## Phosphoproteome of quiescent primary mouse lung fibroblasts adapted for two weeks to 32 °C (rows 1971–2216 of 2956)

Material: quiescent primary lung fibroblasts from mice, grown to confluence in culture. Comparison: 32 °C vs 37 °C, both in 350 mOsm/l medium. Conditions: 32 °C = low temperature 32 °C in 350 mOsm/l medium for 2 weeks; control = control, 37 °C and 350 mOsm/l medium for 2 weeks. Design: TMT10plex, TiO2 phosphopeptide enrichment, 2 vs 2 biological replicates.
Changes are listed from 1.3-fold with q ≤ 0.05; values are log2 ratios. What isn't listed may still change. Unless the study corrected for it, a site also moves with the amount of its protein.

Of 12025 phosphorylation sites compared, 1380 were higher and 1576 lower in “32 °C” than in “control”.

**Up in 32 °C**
Symbol	Residue	Accession	Name	Log2 fold change	Same direction in
Trmt44	S76	Q9D2Q2	Probable tRNA (uracil-O(2)-)-methyltransferase	+0.5	2/2
Ctage5	S590	H3BKH2	Melanoma inhibitory activity protein 2	+0.5	2/2
Tbc1d25	S560	A1A5B6	TBC1 domain family member 25	+0.5	2/2
Rabl6	S575	Q5U3K5	Rab-like protein 6	+0.5	2/2
Etv6	S205	P97360	Transcription factor ETV6	+0.5	2/2
Pitpnm1	S373	O35954	Membrane-associated phosphatidylinositol transfer protein 1	+0.5	2/2
Ppip5k2	S44	Q6ZQB6	Inositol hexakisphosphate and diphosphoinositol-pentakisphosphate kinase 2	+0.5	2/2
Pdlim4	S111	P70271	PDZ and LIM domain protein 4	+0.5	2/2
Foxo1	S326	Q9R1E0	Forkhead box protein O1	+0.5	2/2
Irs1	S343	P35569	Insulin receptor substrate 1	+0.5	2/2
Sumo1	S2	P63166	Small ubiquitin-related modifier 1	+0.5	2/2
Kmt2b	S1098	O08550	Histone-lysine N-methyltransferase	+0.5	2/2
Ric1	T991	Q69ZJ7	RAB6A-GEF complex partner protein 1	+0.5	2/2
Srfbp1	S261	Q9CZ91	Serum response factor-binding protein 1	+0.5	2/2
Ankzf1	S385	Q80UU1	Ankyrin repeat and zinc finger domain-containing protein 1	+0.5	2/2
Washc2	S157 and/or S159	Q6PGL7	WASH complex subunit 2	+0.5	2/2
Cavin1	S389	O54724	Caveolae-associated protein 1	+0.5	2/2
Afap1	T295	Q80YS6	Actin filament-associated protein 1	+0.5	2/2
Brd9	S547	Q3UQU0	Bromodomain-containing protein 9	+0.5	2/2
Amotl1	S916 and/or S918	Q9D4H4	Angiomotin-like protein 1	+0.5	2/2
Dock5	S1832	B2RY04	Dedicator of cytokinesis protein 5	+0.5	2/2
Cdk14	S95	O35495	Cyclin-dependent kinase 14	+0.5	2/2
Bmp2k	S1010 and/or S1013	Q91Z96	BMP-2-inducible protein kinase	+0.5	2/2
Flnc	S2462	Q8VHX6	Filamin-C	+0.5	2/2
Bclaf1	S284	Q8K019	Bcl-2-associated transcription factor 1	+0.5	2/2
Cavin1	S391	O54724	Caveolae-associated protein 1	+0.5	2/2
Tprn	S184	A2AI08	Taperin	+0.5	2/2
Iqsec2	S731	Q5DU25	IQ motif and SEC7 domain-containing protein 2	+0.5	2/2
Apba1	S317	B2RUJ5	Amyloid beta A4 precursor protein-binding family A member 1	+0.5	2/2
Trio	S1779	Q0KL02	Triple functional domain protein	+0.5	2/2
Cavin1	S368	O54724	Caveolae-associated protein 1	+0.5	2/2
Mta1	S449	Q8K4B0	Metastasis-associated protein MTA1	+0.5	2/2
Akt2	T451	Q60823	RAC-beta serine/threonine-protein kinase	+0.5	2/2
Zfp639	S16	A0A0A6YWH9	Zinc finger protein 639	+0.5	2/2
Arhgef40	S959	Q3UPH7	Rho guanine nucleotide exchange factor 40	+0.5	2/2
Hdac5	S600	Q9Z2V6	Histone deacetylase 5	+0.5	2/2
Myo9b	T1111	Q9QY06	Unconventional myosin-IXb	+0.5	2/2
Filip1l	S998	Q6P6L0	Filamin A-interacting protein 1-like	+0.5	2/2
Usp34	S3395	Q6ZQ93	Ubiquitin carboxyl-terminal hydrolase 34	+0.5	2/2
Smcr8	T493	Q3UMB5	Guanine nucleotide exchange protein SMCR8	+0.5	2/2
Fam76b	S191	Q80XP8	Protein FAM76B	+0.5	2/2
Hnrnpll	S8	Q921F4	Heterogeneous nuclear ribonucleoprotein L-like	+0.5	2/2
Reps1	S536	O54916	RalBP1-associated Eps domain-containing protein 1	+0.5	2/2
Smpd3	S173	Q9JJY3	Sphingomyelin phosphodiesterase 3	+0.5	2/2
Synpo	S118	Q8CC35	Synaptopodin	+0.5	2/2
Phldb1	S463	Q6PDH0	Pleckstrin homology-like domain family B member 1	+0.5	2/2
Iscu	S21	Q9D7P6	Iron-sulfur cluster assembly enzyme ISCU	+0.5	2/2
Tgfbr2	S553	Q62312	TGF-beta receptor type-2	+0.5	2/2
Arfgef1	S286	G3X9K3	Brefeldin A-inhibited guanine nucleotide-exchange protein 1	+0.5	2/2
Rb1cc1	S652	Q9ESK9	RB1-inducible coiled-coil protein 1	+0.5	2/2
Sh3bp1	S262	P55194	SH3 domain-binding protein 1	+0.5	2/2
Synpo	S882	Q8CC35	Synaptopodin	+0.5	2/2
Cobll1	S1044	Q3UMF0	Cordon-bleu protein-like 1	+0.5	2/2
Cdk13	S526	Q69ZA1	Cyclin-dependent kinase 13	+0.5	2/2
Golga5	S150	Q9QYE6	Golgin subfamily A member 5	+0.5	2/2
Erbb2ip	S712	B2RUK2	Protein LAP2	+0.5	2/2
Add1	T610	Q9QYC0	Alpha-adducin	+0.5	2/2
Bcr	S122	Q6PAJ1	Breakpoint cluster region protein	+0.5	2/2
Mef2a	S485	Q60929	Myocyte-specific enhancer factor 2A	+0.5	2/2
P2ry10b	S213	Q8BY68	Putative P2Y purinoceptor 10	+0.5	2/2
Lrba	T1007	Q9ESE1	Lipopolysaccharide-responsive and beige-like anchor protein	+0.5	2/2
Cobll1	S666	Q3UMF0	Cordon-bleu protein-like 1	+0.5	2/2
Cttnbp2nl	S567	Q99LJ0	CTTNBP2 N-terminal-like protein	+0.5	2/2
Twist1	S68	P26687	Twist-related protein 1	+0.5	2/2
Erbb2ip	S849	B2RUK2	Protein LAP2	+0.5	2/2
Dab2ip	S978	Q3UHC7	Disabled homolog 2-interacting protein	+0.5	2/2
Synpo	S134	Q8CC35	Synaptopodin	+0.5	2/2
Pcyt1a	T342	P49586	Choline-phosphate cytidylyltransferase A	+0.5	2/2
Ncor2	S750	Q9WU42	Nuclear receptor corepressor 2	+0.5	2/2
Fbxo2	S141	Q80UW2	F-box only protein 2	+0.5	2/2
Nfx1	S51	B1AY10	Transcriptional repressor NF-X1	+0.5	2/2
Ddx42	S752	Q810A7	ATP-dependent RNA helicase DDX42	+0.5	2/2
Ddx42	S185	Q810A7	ATP-dependent RNA helicase DDX42	+0.5	2/2
Ahnak	S893	E9Q616	AHNAK nucleoprotein	+0.5	2/2
Rbm25	S672	B2RY56	RNA-binding protein 25	+0.5	2/2
Zcchc6	S172	E9PUA2	Terminal uridylyltransferase 7	+0.5	2/2
Trim28	S23	Q62318	Transcription intermediary factor 1-beta	+0.5	2/2
Map1s	S660	Q8C052	Microtubule-associated protein 1S	+0.5	2/2
Sik3	S591	Q6P4S6	Serine/threonine-protein kinase SIK3	+0.5	2/2
Ahdc1	S842	Q6PAL7	Transcription factor Gibbin	+0.5	2/2
Nherf1	T288	P70441	Na(+)/H(+) exchange regulatory cofactor NHE-RF1	+0.5	2/2
Tnik	S611	P83510	Traf2 and NCK-interacting protein kinase	+0.5	2/2
Ncor2	T1350	Q9WU42	Nuclear receptor corepressor 2	+0.5	2/2
Akap12	S1292	Q9WTQ5	A-kinase anchor protein 12	+0.5	2/2
Stat3	S727	P42227	Signal transducer and activator of transcription	+0.5	2/2
Stk4	S320	Q9JI11	Serine/threonine-protein kinase 4	+0.5	2/2
Kri1	S178 and/or S182	Q8VDQ9	Protein KRI1 homolog	+0.5	2/2
Trim28	S596	Q62318	Transcription intermediary factor 1-beta	+0.5	2/2
Mprip	T382	P97434	Myosin phosphatase Rho-interacting protein	+0.5	2/2
Ndrg1	T366 and/or S367	Q62433	Protein NDRG1	+0.5	2/2
Papd5	S50	B7ZMU2	Non-canonical poly(A) RNA polymerase PAPD5	+0.5	2/2
Smarca2	S1499 and/or S1503	Q6DIC0	SWI/SNF-related matrix-associated actin-dependent regulator of chromatin subfamily A member 2	+0.5	2/2
Scarf2	S638	P59222	Scavenger receptor class F member 2	+0.5	2/2
Fermt2	S339	Q8CIB5	Fermitin family homolog 2	+0.5	2/2
Rrp8	S62 and/or S64	Q9DB85	Ribosomal RNA-processing protein 8	+0.5	2/2
Iws1	S263	Q8C1D8	Protein IWS1 homolog	+0.5	2/2
Luzp1	S261	Q8R4U7	Leucine zipper protein 1	+0.5	2/2
Bicd2	S578	Q921C5	Protein bicaudal D homolog 2	+0.5	2/2
Hnrnpa3	S359	Q8BG05	Heterogeneous nuclear ribonucleoprotein A3	+0.5	2/2
Flad1	S468	Q8R123	FAD synthase	+0.5	2/2
Setd2	S614 and/or S624	E9Q5F9	Histone-lysine N-methyltransferase SETD2	+0.5	2/2
Rb1cc1	S229	Q9ESK9	RB1-inducible coiled-coil protein 1	+0.5	2/2
Tnks1bp1	S866	P58871	182 kDa tankyrase-1-binding protein	+0.5	2/2
Zfc3h1	S658	B2RT41	Zinc finger, C3H1-type containing	+0.5	2/2
Ahnak	T496	E9Q616	AHNAK nucleoprotein	+0.5	2/2
Fam117a	S29	Q7TNF9	Protein FAM117A	+0.5	2/2
Ppfibp1	S753	Q8C8U0	Liprin-beta-1	+0.5	2/2
Kif1b	S1454	Q60575	Kinesin-like protein KIF1B	+0.5	2/2
Setd2	S2053 and/or S2055	E9Q5F9	Histone-lysine N-methyltransferase SETD2	+0.5	2/2
Mlx	S45	O08609	Max-like protein X	+0.5	2/2
Pcm1	S957	Q9R0L6	Pericentriolar material 1 protein	+0.5	2/2
Flnc	S1729	Q8VHX6	Filamin-C	+0.5	2/2
Palm	T141	Q9Z0P4	Paralemmin-1	+0.5	2/2
Grb10	S458	Q60760	Growth factor receptor-bound protein 10	+0.5	2/2
Eif3b	T74	Q8JZQ9	Eukaryotic translation initiation factor 3 subunit B	+0.5	2/2
Phldb1	S325	Q6PDH0	Pleckstrin homology-like domain family B member 1	+0.5	2/2
Aagab	S312	Q8R2R3	Alpha- and gamma-adaptin-binding protein p34	+0.5	2/2
Tanc2	S1549	A2A690	Protein TANC2	+0.5	2/2
Tmem237	S126	Q3V0J1	Transmembrane protein 237	+0.5	2/2
Dnajc1	S477	Q61712	DnaJ homolog subfamily C member 1	+0.5	2/2
Foxj3	S223	Q8BUR3	Forkhead box protein J3	+0.5	2/2
Ssrp1	S672	Q08943	FACT complex subunit SSRP1	+0.5	2/2
Msantd2	S436	Q6NZR2	Myb/SANT-like DNA-binding domain-containing protein 2	+0.5	2/2

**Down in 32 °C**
Symbol	Residue	Accession	Name	Log2 fold change	Same direction in
Arhgap18	S65	Q8K0Q5	Rho GTPase-activating protein 18	-0.7	2/2
Ankrd11	S2139	E9Q4F7	Ankyrin repeat domain-containing protein 11	-0.7	2/2
Lmna	S392	P48678	Prelamin-A/C	-0.7	2/2
Bnip3l	S116 and/or S117 and/or S119	Q9Z2F7	BCL2/adenovirus E1B 19 kDa protein-interacting protein 3-like	-0.7	2/2
Pkm	S100	P52480	Pyruvate kinase PKM	-0.7	2/2
Mrps26	S183	Q80ZS3	Small ribosomal subunit protein mS26	-0.7	2/2
Psip1	S106	Q99JF8	PC4 and SFRS1-interacting protein	-0.7	2/2
Cpne1	S54	Q8C166	Copine-1	-0.7	2/2
Rtf1	S702	A2AQ19	RNA polymerase-associated protein RTF1 homolog	-0.7	2/2
Lnpep	S91	Q8C129	Leucyl-cystinyl aminopeptidase	-0.7	2/2
Nedd1	S379	P33215	Protein NEDD1	-0.7	2/2
Pcdh7	S982	A0A0A6YY83	Protocadherin 7	-0.7	2/2
Mecp2	S313	Q9Z2D6	Methyl-CpG-binding protein 2	-0.7	2/2
Hp1bp3	S513	Q3TEA8	Heterochromatin protein 1-binding protein 3	-0.7	2/2
Hsp90b1	T44	P08113	Endoplasmin	-0.7	2/2
Vill	S763	Q91YD6	Villin-like protein	-0.7	2/2
Mast4	S1781	Q811L6	Microtubule-associated serine/threonine-protein kinase 4	-0.7	2/2
Clasp2	S376	Q8BRT1	CLIP-associating protein 2	-0.7	2/2
Arhgap22	S387	Q8BL80	Rho GTPase-activating protein 22	-0.7	2/2
Zfp973	S94	A2BE20	Novel KRAB box and zinc finger, C2H2 type domain containing protein	-0.7	2/2
Mllt4	S512	E9Q9C3	Afadin	-0.7	2/2
Ahnak2	S138	F7DBB3		-0.7	2/2
Mecp2	S475	Q9Z2D6	Methyl-CpG-binding protein 2	-0.7	2/2
Rere	S1258	Q80TZ9	Arginine-glutamic acid dipeptide repeats protein	-0.7	2/2
Jmy	S130	Q9QXM1	Junction-mediating and -regulatory protein	-0.7	2/2
Fgd3	S442	O88842	FYVE, RhoGEF and PH domain-containing protein 3	-0.7	2/2
Dnaja1	S112	P63037	DnaJ homolog subfamily A member 1	-0.7	2/2
Yap1	S94	P46938	Transcriptional coactivator YAP1	-0.6	2/2
Rps6kb2	S370	Q9Z1M4	Ribosomal protein S6 kinase beta-2	-0.6	2/2
Fscn1	S127	Q61553	Fascin	-0.6	2/2
Eif3a	T982	P23116	Eukaryotic translation initiation factor 3 subunit A	-0.6	2/2
Stip1	S16	Q60864	Stress-induced-phosphoprotein 1	-0.6	2/2
Vcp	S705	Q01853	Transitional endoplasmic reticulum ATPase	-0.6	2/2
Pgam1	Y92	Q9DBJ1	Phosphoglycerate mutase 1	-0.6	2/2
Sqstm1	S368	Q64337	Sequestosome-1	-0.6	2/2
Flnb	S2478	Q80X90	Filamin-B	-0.6	2/2
Rtn4	S836	Q99P72	Reticulon-4	-0.6	2/2
Tulp4	S1347	Q9JIL5	Tubby-related protein 4	-0.6	2/2
Rbm15	S364	Q0VBL3	RNA-binding protein 15	-0.6	2/2
Znf326	S118	O88291	DBIRD complex subunit ZNF326	-0.6	2/2
Nes	S816 and/or S819	Q6P5H2	Nestin	-0.6	2/2
Eif3a	S1223	P23116	Eukaryotic translation initiation factor 3 subunit A	-0.6	2/2
Dip2b	S99	Q3UH60	Disco-interacting protein 2 homolog B	-0.6	2/2
Dip2b	T103	Q3UH60	Disco-interacting protein 2 homolog B	-0.6	2/2
Traf7	S12	Q922B6	E3 ubiquitin-protein ligase TRAF7	-0.6	2/2
Ccnk	S341	O88874	Cyclin-K	-0.6	2/2
Gbe1	S82	Q9D6Y9	1,4-alpha-glucan-branching enzyme	-0.6	2/2
Irf2bpl	S641	Q8K3X4	Probable E3 ubiquitin-protein ligase IRF2BPL	-0.6	2/2
Fxr1	T540	Q61584	RNA-binding protein FXR1	-0.6	2/2
Flna	S16	Q8BTM8	Filamin-A	-0.6	2/2
Sgta	T82	Q8BJU0	Small glutamine-rich tetratricopeptide repeat-containing protein alpha	-0.6	2/2
Fbf1	S60	A2A870	Fas-binding factor 1	-0.6	2/2
Sf3b1	S190	Q99NB9	Splicing factor 3B subunit 1	-0.6	2/2
Cep170	S829	Q6A065	Centrosomal protein of 170 kDa	-0.6	2/2
Mybbp1a	S1303	Q7TPV4	Myb-binding protein 1A	-0.6	2/2
Golga4	T43	Q91VW5	Golgin subfamily A member 4	-0.6	2/2
Ptpn13	T902	Q64512	Tyrosine-protein phosphatase non-receptor type 13	-0.6	2/2
Chp1	S37	P61022	Calcineurin B homologous protein 1	-0.6	2/2
Palld	S901	Q9ET54	Palladin	-0.6	2/2
Kiaa1671	S259 and/or S262	Q8BRV5	Uncharacterized protein KIAA1671	-0.6	2/2
Pls3	S268	Q99K51	Plastin-3	-0.6	2/2
Rtn4	S839	Q99P72	Reticulon-4	-0.6	2/2
Fkbp15	S14	Q6P9Q6	FK506-binding protein 15	-0.6	2/2
Tmsb4x	T29	P20065	Thymosin beta-4	-0.6	2/2
Tpr	S2223	F6ZDS4	Nucleoprotein TPR	-0.6	2/2
Mif	S14	P34884	Macrophage migration inhibitory factor	-0.6	2/2
Rps6ka4	S343 and/or S347	Q9Z2B9	Ribosomal protein S6 kinase alpha-4	-0.6	2/2
Sipa1l1	S1712	Q8C0T5	Signal-induced proliferation-associated 1-like protein 1	-0.6	2/2
Carmil1	S1070	Q6EDY6	F-actin-uncapping protein LRRC16A	-0.6	2/2
Sorbs1	S270	Q62417	Sorbin and SH3 domain-containing protein 1	-0.6	2/2
Rusc2	S517	Q80U22	Iporin	-0.6	2/2
Plcb3	S537	P51432	Phosphoinositide phospholipase C	-0.6	2/2
Bsg	T283	P18572	Basigin	-0.6	2/2
Sec16a	S2101	E9QAT4	Protein transport protein Sec16A	-0.6	2/2
Sec62	T158	Q8BU14	Translocation protein SEC62	-0.6	2/2
Zfp395	S247	Q3U227	C2H2-type domain-containing protein	-0.6	2/2
Hdac7	S204	Q8C2B3	Histone deacetylase 7	-0.6	2/2
Dync1li1	S516	Q8R1Q8	Cytoplasmic dynein 1 light intermediate chain 1	-0.6	2/2
Slc4a4	S1039	O88343	Electrogenic sodium bicarbonate cotransporter 1	-0.6	2/2
Met	T975	P16056	Receptor protein-tyrosine kinase	-0.6	2/2
Lin9	S65	Q8C735	Protein lin-9 homolog	-0.6	2/2
Tpmt	S34	O55060	Thiopurine S-methyltransferase	-0.6	2/2
Rab6a	S137	P35279	Ras-related protein Rab-6A	-0.6	2/2
Tgm2	S449	P21981	Protein-glutamine gamma-glutamyltransferase 2	-0.6	2/2
Anxa3	S146	O35639	Annexin	-0.6	2/2
Triobp	S555	Q99KW3	TRIO and F-actin-binding protein	-0.6	2/2
Larp4b	T629	Q6A0A2	La-related protein 4B	-0.6	2/2
Nbn	S605	Q9R207	Nibrin	-0.6	2/2
Itgb1	T777	P09055	Integrin beta-1	-0.6	2/2
Tjap1	S516 and/or S518	Q9DCD5	Tight junction-associated protein 1	-0.6	2/2
Atrx	T1345	Q61687	Transcriptional regulator ATRX	-0.6	2/2
Xpc	S395 and/or S397	P51612	DNA repair protein complementing XP-C cells homolog	-0.6	2/2
Ybx3	T341	Q9JKB3	Y-box-binding protein 3	-0.6	2/2
Srrm2	S960 and/or S962 and/or T963	Q8BTI8	Serine/arginine repetitive matrix protein 2	-0.6	2/2
Plekhf2	S226	Q91WB4	Pleckstrin homology domain-containing family F member 2	-0.6	2/2
Eif4b	S409	Q8BGD9	Eukaryotic translation initiation factor 4B	-0.6	2/2
Nol8	S716	Q3UHX0	Nucleolar protein 8	-0.6	2/2
Arid4b	S839	A2CG63	AT-rich interactive domain-containing protein 4B	-0.6	2/2
Rpl30	S10	P62889	60S ribosomal protein L30	-0.6	2/2
Gclm	S37	O09172	Glutamate--cysteine ligase regulatory subunit	-0.6	2/2
Cpox	S333	P36552	Oxygen-dependent coproporphyrinogen-III oxidase, mitochondrial	-0.6	2/2
Zfyve16	S906	Q80U44	Zinc finger FYVE domain-containing protein 16	-0.6	2/2
Kif4	S802	P33174	Chromosome-associated kinesin KIF4	-0.6	2/2
Cdc42ep4	S165	Q9JM96	Cdc42 effector protein 4	-0.6	2/2
Washc2	S723	Q6PGL7	WASH complex subunit 2	-0.6	2/2
Wdr13	S70	Q91V09	WD repeat-containing protein 13	-0.6	2/2
Dok1	S290	P97465	Docking protein 1	-0.6	2/2
Ddx10	S522	Q80Y44	Probable ATP-dependent RNA helicase DDX10	-0.6	2/2
Papola	S625	Q61183	Poly(A) polymerase alpha	-0.6	2/2
Apobr	S484	Q8VBT6	Apolipoprotein B receptor	-0.6	2/2
Ltbr	S267	P50284	Tumor necrosis factor receptor superfamily member 3	-0.6	2/2
Numa1	S270	E9Q7G0	Nuclear mitotic apparatus protein 1	-0.6	2/2
Cad	S1859	B2RQC6	CAD protein	-0.6	2/2
Atrx	T1333	Q61687	Transcriptional regulator ATRX	-0.6	2/2
Hsp90ab1	S261	P11499	Heat shock protein HSP 90-beta	-0.6	2/2
Sec62	T375	Q8BU14	Translocation protein SEC62	-0.6	2/2
Tspyl2	S504	Q7TQI8	Testis-specific Y-encoded-like protein 2	-0.6	2/2
Atg2b	S885	Q80XK6	Autophagy-related protein 2 homolog B	-0.6	2/2
Rsf1	S228	E9PWW9	Remodeling and spacing factor 1	-0.6	2/2
Prkd1	S206	Q62101	Serine/threonine-protein kinase D1	-0.6	2/2
Cep170	S447	Q6A065	Centrosomal protein of 170 kDa	-0.6	2/2
Eef1b	S83	O70251	Elongation factor 1-beta	-0.6	2/2
Cyfip1	T1234	Q7TMB8	Cytoplasmic FMR1-interacting protein 1	-0.6	2/2